Title: dut (Deoxyuridine 5'-triphosphate nucleotidohydrolase), Helicobacter pylori

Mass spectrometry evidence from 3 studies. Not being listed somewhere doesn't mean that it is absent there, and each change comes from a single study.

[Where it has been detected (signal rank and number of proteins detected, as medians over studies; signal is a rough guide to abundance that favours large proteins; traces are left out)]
cultured cells | #440 of 1100 (3 studies, 410 to 660)

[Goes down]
shaving supernatant of live Helicobacter pylori strain J99 cells; trypsin shaving vs no trypsin, 10 min, unfixed cells: 1.6x (n=4)
shaving supernatant of live Helicobacter pylori strain J99 cells; trypsin shaving vs no trypsin, 20 min, unfixed cells: 2.5x (n=4)
shaving supernatant of live Helicobacter pylori strain J99 cells; trypsin shaving vs no trypsin, 30 min, unfixed cells: 2.1x (n=4)